Ranbp3, Ran-binding protein 3 in Mus musculus (entries 1 to 195 of 390)

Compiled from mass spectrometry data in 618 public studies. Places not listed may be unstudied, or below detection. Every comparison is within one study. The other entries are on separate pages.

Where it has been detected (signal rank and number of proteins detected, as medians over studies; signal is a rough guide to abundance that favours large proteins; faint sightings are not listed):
• spinal cord stem cell cultures — rank 520 of 4900 (1 study)
• ML-1 cells — rank 660 of 7000 (1 study)
• blood progenitor cells — rank 790 of 8300 (1 study)
• posterior presomitic mesoderm — rank 780 of 7400 (1 study)
• MPC3 cells — rank 470 of 2500 (1 study)
• MutuDC cells — rank 800 of 6400 (1 study)
• pancreatic epithelial cells — rank 740 of 5400 (1 study)
• forebrain excitatory neurons — rank 710 of 4700 (1 study)
• anterior presomitic mesoderm — rank 910 of 7500 (1 study)
• naive CD4+ T cells — rank 660 of 3800 (3 studies, 610 to 990)
• somites — rank 930 of 7500 (1 study)
• RAW264.7 cells (Mus musculus with Streptococcus suis) — rank 580 of 2800 (1 study)
• head — rank 850 of 5800 (1 study)
• LLC cells — rank 830 of 5500 (1 study)
• NSC-34 cells — rank 900 of 6300 (1 study)
• LM3 cells — rank 870 of 5800 (1 study)
• Pfa1 cells — rank 740 of 4100 (1 study)
• Th2 cells — rank 980 of 7200 (2 studies, 930 to 1000)
• naive CD8+ T cells — rank 800 of 4700 (2 studies, 660 to 930)
• lineage-negative bone marrow cells — rank 740 of 4000 (1 study)
• pluripotent stem cells — rank 990 of 7000 (1 study)
• activated B cells — rank 1100 of 7800 (2 studies, 1000 to 1100)
• neuroblastoma tumor — rank 1100 of 8200 (2 studies, 960 to 1300)
• preMegE bone marrow progenitors — rank 810 of 4200 (1 study)
• spleen T cells — rank 720 of 3300 (1 study)
• bone marrow pro/pre-B cells — rank 820 of 4200 (1 study)
• spermatogonia — rank 980 of 5900 (2 studies, 860 to 1100)
• activated splenocytes — rank 900 of 5000 (1 study)
• B cells — rank 990 of 6000 (3 studies, 780 to 1300)
• bone marrow inflammatory monocytes — rank 1100 of 6700 (1 study)
• BMA3.1A7 cells — rank 980 of 5500 (1 study)
• pancreatic cancer organoids — rank 940 of 5100 (1 study)
• preCFU-E bone marrow progenitors — rank 880 of 4400 (1 study)
• natural killer cells — rank 900 of 4600 (1 study)
• small cell lung cancer cells — rank 1000 of 5700 (1 study)
• neocortex — rank 950 of 5100 (1 study)
• retinal progenitor cells — rank 920 of 4700 (1 study)
• B16 cells — rank 1000 of 5600 (1 study)
• cortical GFP-negative cells — rank 870 of 3900 (2 studies, 680 to 1100)
• lung tumor-derived cells — rank 590 of 1800 (1 study)
• CD8+ T cells — rank 1100 of 6500 (15 studies, middle half 1000 to 1300)
• kidney medullary cells — rank 920 of 4200 (1 study)
• spleen B cells — rank 1100 of 5900 (2 studies, 870 to 1300)
• tenocytes — rank 1100 of 6200 (1 study)
• CD4+ T cells — rank 1200 of 6600 (8 studies, middle half 1100 to 1400)
• thymus — rank 1300 of 7800 (3 studies, 480 to 2200)
• spermatocytes — rank 1200 of 7000 (1 study)
• N9 microglia — rank 1200 of 6300 (1 study)
• retina — rank 820 of 3000 (16 studies, middle half 650 to 990)
• bone marrow monocytes — rank 960 of 4100 (1 study)
• lung adenocarcinoma cells — rank 1100 of 5500 (1 study)
• lymph node T cells — rank 1300 of 7000 (1 study)
• marginal zone B cells — rank 1100 of 4900 (1 study)
• splenic marginal zone B cells — rank 1100 of 4900 (1 study)
• GT1-7 cells — rank 930 of 3700 (1 study)
• activated CD4+ T cells — rank 1000 of 4600 (2 studies, 810 to 1300)
• BV-2 cells — rank 1200 of 6000 (5 studies, 690 to 1400)
• MH22a cells — rank 1200 of 6300 (1 study)
• AML cells — rank 1200 of 5600 (1 study)
• induced regulatory T cells — rank 960 of 3800 (1 study)
• microglia — rank 1200 of 6000 (9 studies, middle half 1100 to 1600)
• hematopoietic stem cells — rank 620 of 1500 (3 studies, 560 to 1400)
• embryo head — rank 1400 of 7400 (1 study)
• muscle satellite cells — rank 840 of 2700 (1 study)
• inhibitory forebrain neurons — rank 1000 of 3800 (1 study)
• neural retina — rank 1300 of 6200 (2 studies, 1100 to 1500)
• pre-B cells — rank 900 of 3000 (2 studies, 550 to 1200)
• dendritic cells — rank 390 of 560 (1 study)
• B16-F10 cells — rank 1400 of 7400 (1 study)
• spinal cord neural stem cells — rank 1200 of 5400 (1 study)
• cytotoxic T cells — rank 1400 of 6600 (5 studies, 970 to 1500)
• round spermatids — rank 1300 of 6100 (2 studies, 1100 to 1500)
• CLU177 cells — rank 1100 of 4100 (1 study)
• ovary — rank 1400 of 6900 (2 studies, 1300 to 1600)
• embryonic stem cells — rank 1200 of 5000 (24 studies, middle half 1000 to 1600)
• skin fibroblasts — rank 1300 of 5400 (1 study)
• RAW264.7 cells — rank 1300 of 5100 (4 studies, 1200 to 1600)
• IMG microglial cells — rank 1600 of 7700 (2 studies, 1200 to 2000)
• forebrain — rank 1600 of 7600 (1 study)
• mast cells — rank 1500 of 6600 (1 study)
• fibroblasts — rank 1400 of 6400 (2 studies, 1200 to 1700)
• cortical neurons (Mus musculus with West Nile virus) — rank 1300 of 4800 (1 study)
• MIN6 cells — rank 1400 of 5600 (2 studies, 540 to 2200)
• mIMCD-3 cells — rank 1300 of 5100 (2 studies, 1100 to 1500)
• gastruloids — rank 1300 of 5000 (1 study)
• MEF cells — rank 1300 of 5100 (1 study)
• J774A.1 cells — rank 1400 of 5900 (1 study)
• NIH-3T3 cells — rank 1300 of 4900 (7 studies, 700 to 1900)
• leukemia stem cells — rank 1500 of 6100 (2 studies, 1400 to 1600)
• embryonic cerebral cortex — rank 1500 of 6200 (2 studies, 1200 to 1700)
• embryonic fibroblasts — rank 1300 of 5000 (25 studies, middle half 1000 to 1700)
• immortalized macrophages — rank 1100 of 3400 (2 studies, 1100 to 1200)
• podocytes — rank 1600 of 7400 (1 study)
• olfactory bulb — rank 1200 of 3600 (3 studies, 1000 to 1700)
• Th17 cells — rank 1300 of 4600 (2 studies)
• neural progenitor cells — rank 940 of 2400 (3 studies, 560 to 1200)
• cortical astrocytes — rank 1600 of 6500 (1 study)
• cancer-associated fibroblasts — rank 1400 of 5500 (1 study)
• T cells — rank 1400 of 5100 (4 studies, 970 to 1600)
• peritoneal macrophages — rank 1600 of 6800 (1 study)
• spleen — rank 1600 of 6300 (12 studies, middle half 1400 to 1800)
• hematopoietic progenitor cells — rank 1600 of 6600 (1 study)
• peritoneal mast cells — rank 1400 of 4700 (1 study)
• blood basophils — rank 1200 of 3700 (1 study)
• immortalized bone marrow-derived macrophages — rank 1300 of 4400 (5 studies, 990 to 1400)
• rod photoreceptors — rank 650 of 1100 (1 study)
• lung tumor — rank 1400 of 5000 (2 studies, 750 to 2100)
• cortical cultures — rank 1000 of 2700 (2 studies, 420 to 1700)
• spinal cord macrophages — rank 1800 of 8400 (1 study)
• C2C12 cells — rank 1600 of 6100 (2 studies, 1300 to 1900)
• iKras PDAC cells — rank 1500 of 5100 (1 study)
• neural stem cells — rank 1300 of 4000 (3 studies, 1100 to 1600)
• cardiac outflow tract — rank 1600 of 6200 (1 study)
• Hoxb8-FL cells — rank 1100 of 2600 (1 study)
• testis — rank 1500 of 5200 (9 studies, middle half 1200 to 1900)
• Ba/F3 cells — rank 1500 of 4900 (3 studies, 850 to 1500)
• KPK cells — rank 1300 of 3700 (1 study)
• muscle stem cells — rank 1600 of 5900 (2 studies, 1300 to 2000)
• cortical neurons — rank 1600 of 5800 (6 studies, 740 to 2500)
• primary myoblasts — rank 1500 of 5000 (2 studies, 1100 to 2000)
• mammary tumor cells — rank 1100 of 2800 (2 studies, 710 to 1600)
• CT26 cells — rank 1000 of 2100 (1 study)
• C2C12 myoblasts — rank 910 of 1700 (1 study)
• glomeruli — rank 2200 of 9700 (1 study)
• cochlea — rank 850 of 1500 (1 study)
• cone photoreceptors — rank 740 of 1100 (1 study)
• forearm bone — rank 1800 of 6400 (1 study)
• CGR8 cells — rank 1700 of 6000 (1 study)
• blastocyst — rank 1500 of 4400 (3 studies, 1300 to 1600)
• alveolar type 2 cells — rank 1400 of 3700 (1 study)
• femur — rank 1800 of 6200 (1 study)
• abscess interface (Mus musculus with Staphylococcus aureus) — rank 1100 of 2200 (1 study)
• intestinal organoids — rank 1600 of 4600 (3 studies, 1400 to 2300)
• cultured microglia — rank 2000 of 7000 (1 study)
• hepatoma cells — rank 2200 of 8600 (1 study)
• lung fibroblasts — rank 2000 of 7100 (1 study)
• hypothalamus — rank 1900 of 6200 (6 studies, 1500 to 2800)
• bone marrow-derived macrophages — rank 1900 of 6100 (9 studies, middle half 1500 to 2000)
• tail tendon — rank 1200 of 2300 (1 study)
• Pfa1 embryonic fibroblasts — rank 1000 of 1900 (1 study)
• intestine — rank 2100 of 7600 (3 studies, 1700 to 3400)
• liver endothelial cells — rank 1600 of 4100 (1 study)
• peritoneal exudate cells — rank 1700 of 4700 (1 study)
• pelvis — rank 1900 of 6100 (1 study)
• EpH4 cells — rank 1100 of 1800 (1 study)
• sperm — rank 1600 of 3800 (2 studies, 1300 to 1800)
• oocytes — rank 1500 of 3600 (3 studies, 1400 to 1800)
• NCU10K cells — rank 1500 of 3600 (1 study)
• bone marrow neutrophils — rank 1600 of 4000 (3 studies, 1400 to 2000)
• cerebellum — rank 1700 of 4500 (10 studies, middle half 1500 to 2000)
• Hepa 1-6 cells — rank 2000 of 6100 (2 studies)
• dorsal root ganglion macrophages — rank 1100 of 1900 (1 study)
• activated T cells — rank 1200 of 2300 (1 study)
• pancreatic cancer cells — rank 2200 of 7100 (1 study)
• thalamus — rank 2400 of 8800 (1 study)
• cortical projection neurons — rank 980 of 1400 (1 study)
• pancreatic islets — rank 2000 of 5900 (5 studies, 1100 to 2200)
• splenic CD4+ T cells — rank 1100 of 1700 (1 study)
• osteoclasts — rank 1500 of 3400 (1 study)
• E0771 cells — rank 2000 of 6000 (1 study)
• T-cell blasts — rank 1700 of 4100 (1 study)
• reprogrammed hepatocytes — rank 1600 of 3800 (1 study)
• prefrontal cortex — rank 2000 of 5600 (4 studies, 1700 to 3000)
• dentate gyrus granule cell layer — rank 1600 of 3700 (1 study)
• dorsal root ganglion — rank 2400 of 7900 (3 studies, 1700 to 2500)
• glomerular endothelial cells — rank 1700 of 4000 (1 study)
• Hoxb8-derived macrophages — rank 1800 of 4300 (1 study)
• cortical thymic epithelial cells — rank 1500 of 2900 (1 study)
• frontal cortex — rank 2000 of 5400 (2 studies, 1400 to 2600)
• cortical cultures (Mus musculus with Human alphaherpesvirus 1) — rank 1700 of 4100 (1 study)
• paw skin — rank 2300 of 6900 (2 studies, 1900 to 2600)
• kidney abscess (Mus musculus with Staphylococcus aureus) — rank 1200 of 2100 (1 study)
• kidney glomerulus — rank 2600 of 8800 (1 study)
• astrocytes — rank 2300 of 6800 (2 studies, 2200 to 2300)
• liver sinusoidal endothelial cells — rank 2200 of 6500 (1 study)
• Neuro-2a cells — rank 2300 of 6900 (3 studies, 1200 to 2500)
• 3T3-L1 adipocytes — rank 1500 of 3000 (1 study)
• bEnd.3 cells — rank 2000 of 5300 (2 studies, 1300 to 2700)
• RIL-175 cells — rank 1200 of 1900 (1 study)
• cecum — rank 1800 of 4200 (1 study)
• cultured hippocampal neurons — rank 1900 of 4400 (1 study)
• bone marrow — rank 1900 of 4400 (4 studies, 1400 to 2500)
• diaphragm — rank 2200 of 6100 (1 study)
• Hoxb8 progenitor cells — rank 2000 of 4800 (1 study)
• lung neutrophils — rank 1800 of 4000 (2 studies, 1500 to 2100)
• morula — rank 1900 of 4300 (2 studies, 1500 to 2200)
• thoracic aorta — rank 2600 of 7900 (1 study)
• embryo — rank 2100 of 5400 (2 studies, 980 to 3300)
• AML12 cells — rank 1800 of 4100 (3 studies, 1300 to 2100)
• calvaria — rank 2000 of 4600 (1 study)
• bone marrow-derived dendritic cells — rank 1600 of 2900 (2 studies, 1400 to 1800)
• cerebral cortex — rank 2200 of 5600 (12 studies, middle half 1900 to 2400)
• preosteoclasts — rank 2200 of 5600 (1 study)
• Paneth cells — rank 2000 of 4600 (1 study)
• stomach — rank 2600 of 7700 (3 studies, 1700 to 3100)